== Drosophila melanogaster Obp56g (Odorant-binding protein 56g) ==

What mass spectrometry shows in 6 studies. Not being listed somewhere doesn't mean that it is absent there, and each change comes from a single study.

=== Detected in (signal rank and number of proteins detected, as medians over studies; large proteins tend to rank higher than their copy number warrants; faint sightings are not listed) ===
female reproductive tract — #59 of 1700 (1 study)
whole body — #350 of 4300 (2 studies, 240 to 470)
head — #2500 of 5300 (3 studies, 2300 to 4600)
testis — #3200 of 5700 (1 study)

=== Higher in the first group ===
whole Drosophila melanogaster flies; germ-free vs conventionally reared: 2.9x (n=3)